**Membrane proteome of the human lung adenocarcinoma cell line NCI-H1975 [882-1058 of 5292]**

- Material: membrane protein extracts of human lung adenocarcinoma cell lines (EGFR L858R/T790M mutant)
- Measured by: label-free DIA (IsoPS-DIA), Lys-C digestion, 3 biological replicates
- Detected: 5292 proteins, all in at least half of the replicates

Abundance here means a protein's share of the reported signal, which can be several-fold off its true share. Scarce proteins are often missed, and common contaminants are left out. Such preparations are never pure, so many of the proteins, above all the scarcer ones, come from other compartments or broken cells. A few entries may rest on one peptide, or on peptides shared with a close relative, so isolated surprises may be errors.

882. Golgi-resident adenosine 3',5'-bisphosphate 3'-phosphatase (BPNT2) | 0.014%
883. Moesin (MSN) | 0.014%
884. Sodium-dependent neutral amino acid transporter SLC6A17 (SLC6A17) | 0.014%
885. Pyruvate dehydrogenase E1 component subunit beta, mitochondrial (PDHB) | 0.014%
886. Hepatoma-derived growth factor (HDGF) | 0.014%
887. DNA topoisomerase 2-alpha (TOP2A) | 0.014%
888. Small ribosomal subunit protein uS7 (RPS5) | 0.014%
889. AP-3 complex subunit delta-1 (AP3D1) | 0.014%
890. Proteasome subunit alpha type-4 (PSMA4) | 0.014%
891. Renin receptor (ATP6AP2) | 0.014%
892. Caprin-1 (CAPRIN1) | 0.013%
893. Heat shock protein HSP 90-alpha A2 (HSP90AA2P) | 0.013%
894. KN motif and ankyrin repeat domain-containing protein 2 (KANK2) | 0.013%
895. CCAAT/enhancer-binding protein zeta (CEBPZ) | 0.013%
896. Proteasome subunit beta type-8 (PSMB8) | 0.013%
897. E3 ubiquitin-protein ligase RNF213 (RNF213) | 0.013%
898. Sphingosine-1-phosphate lyase 1 (SGPL1) | 0.013%
899. VIP36-like protein (LMAN2L) | 0.013%
900. Poliovirus receptor (PVR) | 0.013%
901. Protein FAM162A (FAM162A) | 0.013%
902. Histone deacetylase 1 (HDAC1) | 0.013%
903. Gamma-interferon-inducible protein 16 (IFI16) | 0.013%
904. Cancer/testis antigen family 45 member A10 (CT45A10/CT45A8/CT45A9/…) | 0.013%
905. Protein DEK (DEK) | 0.013%
906. Proliferation marker protein Ki-67 (MKI67) | 0.013%
907. Frizzled-2 (FZD2) | 0.013%
908. Solute carrier family 12 member 2 (SLC12A2) | 0.013%
909. Malate dehydrogenase, cytoplasmic (MDH1) | 0.013%
910. Peptidyl-prolyl cis-trans isomerase FKBP4 (FKBP4) | 0.013%
911. Protein FAM98B (FAM98B) | 0.013%
912. 26S proteasome regulatory subunit 10B (PSMC6) | 0.013%
913. ADP-ribosylation factor-like protein 13B (ARL13B) | 0.013%
914. Schlafen family member 5 (SLFN5) | 0.013%
915. ATP-dependent RNA helicase DDX18 (DDX18) | 0.013%
916. Palmitoyltransferase ZDHHC5 (ZDHHC5) | 0.013%
917. V-type proton ATPase subunit d 1 (ATP6V0D1) | 0.013%
918. Triosephosphate isomerase (TPI1) | 0.013%
919. Sister chromatid cohesion protein PDS5 homolog A (PDS5A) | 0.013%
920. Nucleoside diphosphate kinase B (NME2) | 0.013%
921. CCR4-NOT transcription complex subunit 1 (CNOT1) | 0.013%
922. Serine/arginine-rich splicing factor 3 (SRSF3) | 0.013%
923. Adenosine 3'-phospho 5'-phosphosulfate transporter 1 (SLC35B2) | 0.013%
924. Histone H2A.V (H2AZ2) | 0.013%
925. MAP/microtubule affinity-regulating kinase 3 (MARK3) | 0.013%
926. Guanine nucleotide-binding protein G(I)/G(S)/G(O) subunit gamma-10 (GNG10) | 0.013%
927. Serum paraoxonase/arylesterase 2 (PON2) | 0.013%
928. Ras-related protein Rab-11B (RAB11B) | 0.013%
929. Lysophosphatidylcholine acyltransferase 2 (LPCAT2) | 0.013%
930. Equilibrative nucleobase transporter 1 (SLC43A3) | 0.013%
931. ATP-dependent zinc metalloprotease YME1L1 (YME1L1) | 0.013%
932. Utrophin (UTRN) | 0.013%
933. Casein kinase I isoform gamma-1 (CSNK1G1) | 0.013%
934. Reduced folate transporter (SLC19A1) | 0.013%
935. Protein kinase C delta type (PRKCD) | 0.013%
936. ATP-dependent 6-phosphofructokinase, liver type (PFKL) | 0.013%
937. Protein transport protein Sec61 subunit gamma (SEC61G) | 0.013%
938. Serine/threonine-protein phosphatase PP1-alpha catalytic subunit (PPP1CA) | 0.013%
939. MTOR-associated protein MEAK7 (MEAK7) | 0.013%
940. Large ribosomal subunit protein uL16 (RPL10) | 0.013%
941. Band 4.1-like protein 5 (EPB41L5) | 0.013%
942. Amyloid-beta precursor protein (APP) | 0.013%
943. Mitochondrial fission 1 protein (FIS1) | 0.013%
944. Microtubule-associated protein RP/EB family member 1 (MAPRE1) | 0.013%
945. Bcl-2-like protein 13 (BCL2L13) | 0.013%
946. Immunoglobulin superfamily member 3 (IGSF3) | 0.013%
947. Transmembrane 9 superfamily member 4 (TM9SF4) | 0.012%
948. Stress-induced-phosphoprotein 1 (STIP1) | 0.012%
949. Polycystin-2 (PKD2) | 0.012%
950. Cytochrome c oxidase assembly protein COX20, mitochondrial (COX20) | 0.012%
951. Neurofilament light polypeptide (NEFL) | 0.012%
952. Serine/threonine-protein kinase MRCK beta (CDC42BPB) | 0.012%
953. WD repeat-containing protein 36 (WDR36) | 0.012%
954. Caldesmon (CALD1) | 0.012%
955. LIM and SH3 domain protein 1 (LASP1) | 0.012%
956. Bifunctional phosphoribosylaminoimidazole carboxylase/phosphoribosylaminoimidazole succinocarboxamide synthetase (PAICS) | 0.012%
957. Beta-catenin-like protein 1 (CTNNBL1) | 0.012%
958. Serine/threonine-protein phosphatase 2A 56 kDa regulatory subunit epsilon isoform (PPP2R5E) | 0.012%
959. Glutamine--tRNA ligase (QARS1) | 0.012%
960. Transaldolase (TALDO1) | 0.012%
961. ATP-binding cassette sub-family C member 3 (ABCC3) | 0.012%
962. E3 SUMO-protein ligase RanBP2 (RANBP2) | 0.012%
963. Peptidyl-prolyl cis-trans isomerase F, mitochondrial (PPIF) | 0.012%
964. Receptor-type tyrosine-protein phosphatase eta (PTPRJ) | 0.012%
965. Choline/ethanolamine transporter FLVCR2 (FLVCR2) | 0.012%
966. Cohesin subunit SA-2 (STAG2) | 0.012%
967. Ribosome biogenesis regulatory protein homolog (RRS1) | 0.012%
968. Probable rRNA-processing protein EBP2 (EBNA1BP2) | 0.012%
969. Glycine--tRNA ligase (GARS1) | 0.012%
970. Endoplasmic reticulum-Golgi intermediate compartment protein 1 (ERGIC1) | 0.012%
971. Glutathione S-transferase P (GSTP1) | 0.012%
972. Transmembrane protein 87A (TMEM87A) | 0.012%
973. Monofunctional C1-tetrahydrofolate synthase, mitochondrial (MTHFD1L) | 0.012%
974. DnaJ homolog subfamily A member 1 (DNAJA1) | 0.012%
975. Cell division cycle and apoptosis regulator protein 1 (CCAR1) | 0.012%
976. Bone marrow stromal antigen 2 (BST2) | 0.012%
977. Apoptosis-inducing factor 1, mitochondrial (AIFM1) | 0.012%
978. Lon protease homolog, mitochondrial (LONP1) | 0.012%
979. Transmembrane emp24 domain-containing protein 2 (TMED2) | 0.012%
980. Outer mitochondrial transmembrane helix translocase (ATAD1) | 0.012%
981. Charged multivesicular body protein 6 (CHMP6) | 0.012%
982. Transmembrane emp24 domain-containing protein 5 (TMED5) | 0.012%
983. Thioredoxin (TXN) | 0.012%
984. Alpha-1B-glycoprotein (A1BG) | 0.012%
985. Cytochrome c (CYCS) | 0.012%
986. Rabankyrin-5 (ANKFY1) | 0.012%
987. Inositol polyphosphate-5-phosphatase A (INPP5A) | 0.012%
988. NADH-cytochrome b5 reductase 1 (CYB5R1) | 0.012%
989. Glycosaminoglycan xylosylkinase (FAM20B) | 0.012%
990. cAMP-dependent protein kinase catalytic subunit alpha (PRKACA) | 0.012%
991. Coiled-coil domain-containing protein 86 (CCDC86) | 0.012%
992. Heterogeneous nuclear ribonucleoprotein L (HNRNPL) | 0.012%
993. Solute carrier family 35 member F6 (SLC35F6) | 0.012%
994. AP-3 complex subunit beta-1 (AP3B1) | 0.012%
995. cAMP-dependent protein kinase type I-alpha regulatory subunit (PRKAR1A) | 0.012%
996. Cilia- and flagella-associated protein 74 (CFAP74) | 0.012%
997. Muscleblind-like protein 1 (MBNL1) | 0.012%
998. Spermine synthase (SMS) | 0.012%
999. Phospholipid-transporting ATPase ID (ATP8B2) | 0.012%
1000. Dedicator of cytokinesis protein 9 (DOCK9) | 0.012%
1001. GEL complex subunit OPTI (RAB5IF) | 0.012%
1002. Small ribosomal subunit protein uS8 (RPS15A) | 0.012%
1003. Dynactin subunit 1 (DCTN1) | 0.011%
1004. Protein mono-ADP-ribosyltransferase PARP14 (PARP14) | 0.011%
1005. Tensin-3 (TNS3) | 0.011%
1006. Guanine nucleotide-binding protein subunit alpha-12 (GNA12) | 0.011%
1007. Ras-related protein Rab-1A (RAB1A) | 0.011%
1008. Ribosome biogenesis protein NOP53 (NOP53) | 0.011%
1009. Exocyst complex component 2 (EXOC2) | 0.011%
1010. DNA replication licensing factor MCM7 (MCM7) | 0.011%
1011. Cullin-4B (CUL4B) | 0.011%
1012. Chloride intracellular channel protein 1 (CLIC1) | 0.011%
1013. Probable ATP-dependent RNA helicase DDX46 (DDX46) | 0.011%
1014. ATP-dependent RNA helicase DDX19A (DDX19A) | 0.011%
1015. Neurogenic locus notch homolog protein 2 (NOTCH2) | 0.011%
1016. Tax1-binding protein 1 (TAX1BP1) | 0.011%
1017. Eukaryotic translation initiation factor 3 subunit H (EIF3H) | 0.011%
1018. Protein YIPF5 (YIPF5) | 0.011%
1019. Neuropilin-1 (NRP1) | 0.011%
1020. Beta-2-microglobulin (B2M) | 0.011%
1021. Glutathione S-transferase LANCL1 (LANCL1) | 0.011%
1022. Isocitrate dehydrogenase [NAD] subunit beta, mitochondrial (IDH3B) | 0.011%
1023. Receptor tyrosine-protein kinase erbB-2 (ERBB2) | 0.011%
1024. Signal transducer and activator of transcription 1-alpha/beta (STAT1) | 0.011%
1025. ORM1-like protein 1 (ORMDL1) | 0.011%
1026. Eukaryotic translation initiation factor 5 (EIF5) | 0.011%
1027. Nascent polypeptide-associated complex subunit alpha, muscle-specific form (NACA) | 0.011%
1028. Eukaryotic peptide chain release factor GTP-binding subunit ERF3A (GSPT1) | 0.011%
1029. UDP-N-acetylglucosamine--peptide N-acetylglucosaminyltransferase 110 kDa subunit (OGT) | 0.011%
1030. Serine protease 23 (PRSS23) | 0.011%
1031. Annexin A11 (ANXA11) | 0.011%
1032. Cleavage and polyadenylation specificity factor subunit 6 (CPSF6) | 0.011%
1033. Phenylalanine--tRNA ligase beta subunit (FARSB) | 0.011%
1034. Thymidylate kinase (DTYMK) | 0.011%
1035. Zinc finger FYVE domain-containing protein 1 (ZFYVE1) | 0.011%
1036. La-related protein 4 (LARP4) | 0.011%
1037. Nucleolar protein 58 (NOP58) | 0.011%
1038. Proteasome activator complex subunit 3 (PSME3) | 0.011%
1039. Melanoma-associated antigen D2 (MAGED2) | 0.011%
1040. COP9 signalosome complex subunit 6 (COPS6) | 0.011%
1041. NADH dehydrogenase [ubiquinone] 1 beta subcomplex subunit 3 (NDUFB3) | 0.011%
1042. Normal mucosa of esophagus-specific gene 1 protein (NMES1) | 0.011%
1043. Ras-related protein Rab-31 (RAB31) | 0.011%
1044. Prostaglandin E synthase 3 (PTGES3) | 0.011%
1045. Cytochrome b-c1 complex subunit 2, mitochondrial (UQCRC2) | 0.011%
1046. Opioid growth factor receptor-like protein 1 (OGFRL1) | 0.011%
1047. NADH dehydrogenase [ubiquinone] 1 beta subcomplex subunit 10 (NDUFB10) | 0.011%
1048. Transducin beta-like protein 3 (TBL3) | 0.011%
1049. RRP12-like protein (RRP12) | 0.011%
1050. Splicing factor 3A subunit 2 (SF3A2) | 0.011%
1051. Protein scribble homolog (SCRIB) | 0.011%
1052. CYFIP-related Rac1 interactor B (CYRIB) | 0.011%
1053. IST1 homolog (IST1) | 0.011%
1054. Beta-actin-like protein 2 (ACTBL2) | 0.011%
1055. Leucine zipper putative tumor suppressor 2 (LZTS2) | 0.011%
1056. Small subunit processome component 20 homolog (UTP20) | 0.011%
1057. HLA class II histocompatibility antigen, DM alpha chain (HLA-DMA) | 0.011%
1058. Actin-related protein 2/3 complex subunit 3 (ARPC3) | 0.011%